## Compounds identified in kale leaf (Brassica oleracea)

Kale leaves were extracted and analysed by liquid chromatography with tandem mass spectrometry as part of a broad food metabolomics survey. Compounds were named by matching fragmentation spectra to public reference libraries, which captures only a fraction of the compounds present.

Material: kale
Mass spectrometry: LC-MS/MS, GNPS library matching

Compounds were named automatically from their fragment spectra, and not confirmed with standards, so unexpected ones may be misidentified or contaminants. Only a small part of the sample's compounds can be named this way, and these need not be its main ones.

Phenylalanine
Riboflavin
Sinapic acid
Sinapine
Tryptophan
Tyrosine

Sinapine, the choline ester of sinapic acid, is characteristic of the cabbage family, and sinapic acid itself was also matched. Riboflavin and several aromatic amino acids make up the rest.